# Steryl-sulfatase (STS) in Homo sapiens

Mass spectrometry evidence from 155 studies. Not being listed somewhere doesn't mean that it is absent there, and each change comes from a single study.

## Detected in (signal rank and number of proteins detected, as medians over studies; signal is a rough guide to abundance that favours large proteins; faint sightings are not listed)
chorionic villi	rank 82 of 1100 (2 studies, 70 to 93)
intermediate monocytes	rank 170 of 4100 (1 study)
embryoid bodies	rank 820 of 8900 (1 study)
trophoblast stem cells	rank 740 of 5200 (2 studies, 730 to 750)
embryo	rank 370 of 1200 (1 study)
decidua	rank 500 of 1900 (1 study)
placenta	rank 480 of 1600 (3 studies, 160 to 750)
placenta barrier model	rank 1100 of 7000 (1 study)
alveoli	rank 520 of 1400 (1 study)
epithelium overlying fibroblastic foci	rank 750 of 2500 (1 study)
stratum corneum	rank 910 of 3500 (1 study)
Purkinje cells	rank 960 of 3400 (1 study)
gastric tumor tissue	rank 690 of 1500 (1 study)
SW1990 cells	rank 1500 of 7000 (1 study)
placental villi (Homo sapiens with Zika virus)	rank 1100 of 3200 (1 study)
AMO-1 cells	rank 1400 of 5300 (1 study)
small airway	rank 980 of 2600 (1 study)
fibroblastic foci	rank 860 of 2000 (2 studies, 610 to 1100)
maternal-fetal contact region	rank 690 of 1200 (1 study)
prefrontal cortex	rank 1900 of 8500 (1 study)
RPMI-8226 cells	rank 1600 of 6200 (2 studies, 1000 to 2200)
ABC-1 cells	rank 1200 of 3300 (1 study)
placental villi	rank 1200 of 3200 (1 study)
BT12 cells	rank 1100 of 2400 (1 study)
NCI-H929 cells	rank 2200 of 8500 (1 study)
honeycomb cyst airway	rank 1500 of 3500 (1 study)
H441 cells	rank 2300 of 7600 (3 studies, 1000 to 2800)
temporal artery	rank 1700 of 4200 (1 study)
bone marrow plasma cells	rank 1500 of 2800 (1 study)
dermal fibroblasts	rank 2300 of 5700 (5 studies, 1900 to 3800)
skin fibroblasts	rank 2600 of 7300 (2 studies)
anterior lens capsule	rank 2200 of 5500 (1 study)
exocrine pancreas	rank 2500 of 6700 (1 study)
synovial fibroblasts	rank 2400 of 6000 (1 study)
SU.86.86 cells	rank 2800 of 7900 (1 study)
organotypic epidermis	rank 2600 of 6700 (1 study)
midbrain organoids	rank 2600 of 6300 (1 study)
substantia nigra	rank 2300 of 5000 (2 studies, 1600 to 3100)
foreskin fibroblasts	rank 3100 of 8800 (1 study)
thoracic aorta	rank 2700 of 6800 (1 study)
synovial membrane	rank 2800 of 7000 (1 study)
embryonic stem cells	rank 3300 of 8900 (1 study)
pleura	rank 2600 of 5500 (1 study)
BeWo b30 cells	rank 2200 of 4000 (1 study)
lung tumor	rank 2900 of 6800 (2 studies, 2000 to 3900)
bile duct	rank 2400 of 4600 (1 study)
iPSC-derived cardioids	rank 2400 of 4600 (1 study)
valve interstitial cells	rank 3100 of 7600 (1 study)
bronchoalveolar lavage fluid	rank 2500 of 4600 (1 study)
soleus muscle	rank 2800 of 5800 (1 study)
fibroblasts	rank 2900 of 6200 (2 studies, 1600 to 4200)
lung adenocarcinoma cells	rank 3200 of 7100 (2 studies, 2400 to 3900)
hepatocytes	rank 2700 of 5100 (1 study)
liver	rank 2900 of 5700 (4 studies, 1300 to 3800)
dentate gyrus	rank 2700 of 4900 (1 study)
temporal cortex	rank 2700 of 4800 (2 studies, 2500 to 2900)
RC-K8 cells	rank 3500 of 7800 (1 study)
white matter	rank 3300 of 6900 (1 study)
induced neurons	rank 3300 of 6900 (2 studies, 2400 to 4200)
induced hepatocytes	rank 3100 of 5900 (1 study)
Calu-3 cells (Homo sapiens with Severe acute respiratory syndrome coronavirus 2)	rank 3500 of 7500 (2 studies, 2900 to 4100)
MDA-MB-231 cells	rank 3500 of 7000 (3 studies, 3000 to 4200)
Calu-3 cells	rank 3600 of 7400 (2 studies, 3100 to 4100)
transplanted colon organoids	rank 3400 of 6700 (1 study)
occipital artery	rank 2700 of 4200 (1 study)
pancreatic tumor	rank 3700 of 7600 (1 study)
gingival fibroblasts (Homo sapiens with Human alphaherpesvirus 1)	rank 3000 of 5200 (1 study)
cortical organoids	rank 3000 of 4800 (1 study)
primary hepatocytes	rank 3100 of 5400 (2 studies, 2600 to 3700)
lung	rank 3300 of 5800 (3 studies, 1900 to 5000)
brainstem	rank 2800 of 4000 (1 study)
BT-20 cells	rank 3900 of 8100 (1 study)
entorhinal cortex	rank 3100 of 4800 (1 study)
breast tumor	rank 3400 of 5400 (2 studies, 2300 to 4500)
breast	rank 3900 of 7300 (1 study)
BT-549 cells	rank 4000 of 7000 (1 study)
iPSC-derived macrophages	rank 4600 of 9100 (1 study)
astrocytes (Homo sapiens with Human immunodeficiency virus 1 with Severe acute respiratory syndrome coronavirus 2)	rank 3600 of 5600 (1 study)
hepatic stellate cells	rank 3900 of 6400 (1 study)
pancreatic islets	rank 4100 of 6900 (1 study)
mesangial cells	rank 4100 of 6800 (1 study)
pancreas	rank 4000 of 6400 (1 study)
liver spheroids	rank 3900 of 5900 (1 study)
astrocytes (Homo sapiens with Severe acute respiratory syndrome coronavirus 2)	rank 3800 of 5600 (1 study)
exocrine pancreas parenchyma	rank 3900 of 5900 (1 study)
patient-derived tumoroids	rank 4200 of 6600 (1 study)
JJN-3 cells	rank 4800 of 8400 (1 study)
metastatic pancreatic ductal adenocarcinoma tumor	rank 4400 of 7000 (1 study)
iPSC-derived dopaminergic neurons	rank 4900 of 8800 (1 study)
retinal pigment epithelium	rank 4500 of 7100 (1 study)
articular chondrocytes	rank 4600 of 7200 (1 study)
MCF-7 cells	rank 4900 of 7800 (1 study)
kidney tubular epithelial cells	rank 5400 of 9200 (1 study)
glioblastoma	rank 5200 of 8300 (2 studies, 4100 to 6200)
IMR-90 cells	rank 4900 of 7500 (1 study)
Huh7 cells	rank 4900 of 7400 (3 studies, 4400 to 7500)
skin organoid epidermis	rank 4900 of 7100 (1 study)
osteoblasts	rank 4900 of 7100 (1 study)
iPSC-derived astrocytes (Homo sapiens with JC polyomavirus)	rank 5100 of 7600 (1 study)
endothelial colony forming cells	rank 5400 of 8300 (1 study)
hippocampal graft (Homo sapiens with Mus musculus)	rank 5200 of 7600 (1 study)
lung endothelial cells	rank 5700 of 8500 (1 study)
liver endothelial cells	rank 5700 of 8400 (1 study)
PSN1 cells	rank 5900 of 8900 (1 study)
ovarian tumor	rank 6100 of 8900 (1 study)
MDA-MB-468 cells	rank 6800 of 11000 (1 study)
1321N1 cells	rank 7500 of 11000 (1 study)

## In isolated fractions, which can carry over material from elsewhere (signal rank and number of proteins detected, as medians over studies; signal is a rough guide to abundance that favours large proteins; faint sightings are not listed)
P493-6 cells, membranes	rank 270 of 2700 (1 study)
lung, extracellular vesicles	rank 390 of 1800 (1 study)
A549 cells, late endosomes (Homo sapiens with Influenza A virus)	rank 1700 of 7200 (1 study)
metastatic melanoma tissue, extracellular vesicles	rank 1700 of 6000 (1 study)
angular gyrus, sarkosyl-insoluble fraction	rank 2200 of 7500 (1 study)

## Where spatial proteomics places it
endoplasmic reticulum	MRC-5 cells, fibroblasts, SGBS adipocytes

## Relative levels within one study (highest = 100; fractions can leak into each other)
HCC70 cells 100, HCC1937 cells 74, HCC1954 cells 54, HCC1187 cells 31, down to SK-BR-3 cells 22
BT-20 cells 100, SUM149PT cells 35, CAL-51 cells 30, HCC1419 cells 30, down to MCF7 cells 18
embryoid bodies 100, foreskin fibroblasts 30, embryonic stem cells 26
MN-60 cells 100, COG-LL-394h cells 99, Kasumi-10 cells 64, TANOUE cells 61, down to BE-13 cells 12
SU.86.86 cells 100, TT cells 9, COR-L24 cells 3
fibroblastic foci 100, mature scar 25, lung alveoli 13
HuH-6 cells 100, PLC/PRF/5 cells 10, HLE cells 8, PH5CH hepatocytes 3, down to HepG2 cells 1
SW1990 cells 100, HPAC cells 4, AsPC-1 cells 4, PANC-1 cells 2, down to Panc 10.05 cells 2
Huh-6 cells 100, PLC/PRF/5 cells 10, HLE cells 8, PH5CM-LTb1 cells 3, down to HepG2 cells 1
fractions of MDA-MB-231 cells: motile vesicles 100, large extracellular vesicles 74, blebbisomes 64, small extracellular vesicles 47

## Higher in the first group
human A549 lung epithelial cells carrying an ISG15-promoter Renilla reporter (AIR cells) | IFN-beta deltaS13 10x vs mock | 1.8-fold (n=3)
human stem cell-derived lung alveolar type II epithelial cells | nsp15 H235A EndoU mutant vs wild-type SARS-CoV-2 (72 h) | 1.6-fold (n=3)
human stem cell-derived lung alveolar type II epithelial cells | nsp15 K290A EndoU mutant vs wild-type SARS-CoV-2 (72 h) | 1.8-fold (n=3)
human ASC/TERT1 adipose-derived mesenchymal stem cells carrying an empty vector | osteogenic induction for 14 days vs growth medium (day 0), mock control cells | quantified only in mock day 14 (n=3)
primary human brain astrocytes cultured from healthy cortical tissue | SARS-CoV-2 infection vs mock | 1.8-fold (n=3)
primary human brain astrocytes cultured from healthy cortical tissue | HIV-1 and SARS-CoV-2 co-infection vs mock | 2.1-fold (n=3)
human bone marrow-derived mesenchymal stromal cells expanded in culture | adipogenic differentiation (14 days) vs undifferentiated | 3.2-fold (n=5)
10-week cortical organoids differentiated from human induced pluripotent stem cells vs human induced pluripotent stem cells (UCLiOO017-A-1 line) | cortical organoids (IDMA medium) vs undifferentiated iPSCs | quantified only in IDMA organoid (n=3)
10-week cortical organoids differentiated from human induced pluripotent stem cells vs human induced pluripotent stem cells (UCLiOO017-A-1 line) | cortical organoids (BrainPhys medium) vs undifferentiated iPSCs | quantified only in BrainPhys organoid (n=3)
cultured human cells | FBL knockdown vs scrambled control, 96 h | 1.3-fold (n=3)
cultured human cells | STM METTL3 inhibitor vs DMSO | 1.4-fold (n=4)
adipocytes differentiated in culture from stromal vascular fraction cells of human subcutaneous adipose tissue | rosiglitazone vs solvent control | 1.6-fold (n=7)
embryoid bodies differentiated from human H9 embryonic stem cells vs human H9 embryonic stem cells | embryoid body differentiation vs undifferentiated stem cells | 1.6-fold (n=3)
embryoid bodies differentiated from human HS980 embryonic stem cells vs human HS980 embryonic stem cells | embryoid body differentiation vs undifferentiated stem cells | 3.8-fold (n=3)
microdissected parenchymal regions of pancreas from pancreatic ductal adenocarcinoma patients | neoplastic parenchyma vs histologically healthy acinar parenchyma | 2.2-fold (n=9)
NP-40-soluble fraction of human IMR90 lung fibroblasts | replicative senescent vs proliferative | 1.7-fold (n=4)
NP-40-soluble fraction of human IMR90 lung fibroblasts | replicative senescent vs proliferative, both ATP-supplemented | 1.8-fold (n=4)
total lysate of human IMR90 lung fibroblasts | replicative senescent vs proliferative | 1.7-fold (n=4)
proliferative early-passage human IMR90 lung fibroblasts | serum starvation (0.01% FBS, 1 day) vs complete medium | 1.5-fold (n=3)
human IMR90 lung fibroblasts | replicative senescence vs proliferative | 1.5-fold (n=4)
induced hepatocytes differentiated from human iPSCs in culture vs human induced pluripotent stem cells | induced hepatocytes vs iPSCs, both control | quantified only in iHep control (n=5)
H9 human embryonic stem cells differentiating into induced neurons by NGN2 induction | day 1 vs day 0 of neuronal differentiation | 1.6-fold (n=2)
H9 human embryonic stem cells differentiating into induced neurons by NGN2 induction | day 2 vs day 0 of neuronal differentiation | 2.5-fold (n=2)
H9 human embryonic stem cells differentiating into induced neurons by NGN2 induction | day 4 vs day 0 of neuronal differentiation | 2.9-fold (n=2)
H9 human embryonic stem cells differentiating into induced neurons by NGN2 induction | day 6 vs day 0 of neuronal differentiation | 4.4-fold (n=2); this study has 3 more such comparisons
human H9 embryonic stem cell-derived induced neurons at day 20 of differentiation | ATG12 knockout vs wild type | 1.4-fold (n=4)
human iPSC-derived cells carrying doxycycline-inducible NGN2, cultured feeder-free | day 7 of neuronal induction vs undifferentiated iPSCs | quantified only in Day 7 neurons (n=3)
human iPSC-derived cells carrying doxycycline-inducible NGN2, cultured feeder-free | day 14 of neuronal induction vs undifferentiated iPSCs | quantified only in Day 14 neurons (n=3)
human KOLF2.1J iPSCs differentiated into neurons in culture | day 7 of neuronal differentiation vs undifferentiated iPSCs | 7600-fold (n=5)
human KOLF2.1J iPSCs differentiated into neurons in culture | day 10 of neuronal differentiation vs undifferentiated iPSCs | 3400-fold (n=5)
human KOLF2.1J iPSCs differentiated into neurons in culture | day 14 of neuronal differentiation vs undifferentiated iPSCs | 2500-fold (n=5)
human iPSC-derived (KOLF2.1J) neurons differentiated for 21 days | H1N1 (MOI 5, 5 days) vs mock infection | 1.8-fold (n=3)
human MDA-MB-231 breast cancer cells | palbociclib (7 days) vs DMSO, in serum-containing medium | 2-fold (n=2)
human MDA-MB-231 breast cancer cells | palbociclib (7 days) vs DMSO, serum-free medium for the last 24 h | 2.1-fold (n=3)
human PaTu-8902 pancreatic cancer cells | 500 nM brequinar (7 days) vs DMSO | 1.8-fold (n=3)
human PaTu-8902 pancreatic cancer cells | 5 uM brequinar (7 days) vs DMSO | 1.7-fold (n=3)
human PaTu-8988T pancreatic cancer cells | 5 uM brequinar (24 h) vs DMSO | 1.4-fold (n=3)
human SH-SY5Y neuroblastoma cells | differentiation for 10 days vs undifferentiated, wild type | 2.5-fold (n=3)
skin tape strips from adults with moderate-to-severe atopic dermatitis, abrocitinib arm | abrocitinib 4 weeks vs before treatment, lesional skin | 2.8-fold (n=11)
human SU-DHL-6 diffuse large B cell lymphoma cells | EZH2 inhibitor vs DMSO | 1.9-fold (n=4)
chromatin fraction of human U2OS cells | H2O2 (20 min) vs untreated | 6.5-fold (n=4)
chromatin fraction of human U2OS cells | H2O2 (60 min) vs untreated | 4.1-fold (n=4)
human UM-Chor1 chordoma cells expressing Cas9 | TBXT-inhibiting DARPin D4 vs control DARPin E3_5, both with IGFBP3 knockout | 2.7-fold (n=3)
human WERI-RB1 retinoblastoma cells | etoposide-resistant WERI-ETOR vs parental WERI-RB1 | 2.9-fold (n=5)
human WI-38 fibroblast cells | aging vs control | 2.6-fold

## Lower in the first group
human 22Rv1 prostate cancer cells vs human RWPE-1 benign prostate epithelial cells | 22Rv1 prostate cancer cells vs benign RWPE-1 cells, both in MEM | quantified only in RWPE-1 MEM (n=3)
extracellular vesicles isolated from human amniotic fluid | term vs second trimester gestation | 16-fold (n=6)
human HCC827 lung adenocarcinoma cells | gefitinib-resistant HCC827/GR vs parental HCC827 | 1.7-fold (n=3)
human induced pluripotent stem cells 201B7 vs human dermal fibroblasts HDF1388 in culture | iPSC 201B7 vs parental dermal fibroblasts | quantified only in Fibroblasts (n=3)
human induced pluripotent stem cells differentiated into keratinocytes in culture | passage 0 vs day 17 of differentiation | 18-fold (n=5)
human LNCaP prostate cancer cells vs human RWPE-1 benign prostate epithelial cells | LNCaP prostate cancer cells vs benign RWPE-1 cells, both in MEM | quantified only in RWPE-1 MEM (n=3)
early-stage non-small cell lung cancer tumours | squamous cell carcinoma vs adenocarcinoma | 1.5-fold (n=32)
early-stage non-small cell lung cancer tumours | large cell carcinoma vs adenocarcinoma | 1.4-fold (n=22)
human OCI-Ly18 diffuse large B cell lymphoma cells | DOT1L inhibitor plus EZH2 inhibitor vs DMSO | 1.5-fold (n=4)

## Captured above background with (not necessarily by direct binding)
anti-FLAG pull-downs from human HEK293T cells co-expressing FICD and PLD3 | FICD-FLAG pull-down vs untagged FICD control | 2.5-fold (n=3)

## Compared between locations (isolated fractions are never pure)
Homo sapiens A549 cells | late vs early endosomes, infected without amphotericin B | 5.8-fold higher (n=3)
Homo sapiens | fibroblastic focus vs adjacent alveoli | 7.3-fold higher (n=6)
laser-capture microdissected formalin-fixed lung tissue from humans | fibroblastic foci vs IPF alveoli | 1.6-fold lower (n=12)
extracellular vesicles from human MDA-MB-231 breast cancer cells | MoVes vs small EVs | 2.1-fold higher (n=3)
Homo sapiens | islets vs exocrine tissue, non-pregnant | 1.9-fold lower (n=6)
Homo sapiens | fibroblast-like synoviocytes vs mesenchymal stromal cells | 14-fold higher (n=5)